# PLAT domain-containing protein (LOC123058062), Triticum aestivum

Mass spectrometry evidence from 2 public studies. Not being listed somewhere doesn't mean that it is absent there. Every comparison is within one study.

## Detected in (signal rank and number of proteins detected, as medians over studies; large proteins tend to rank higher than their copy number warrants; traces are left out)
- leaf  no. 830 of 4100 (1 study)
- root  no. 2200 of 6100 (1 study)

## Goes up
- leaves of hydroponically grown wheat seedlings (cultivar Leningradskaya 6) | drought (20% PEG-6000, 8 days) vs control | 2.1x (n=3)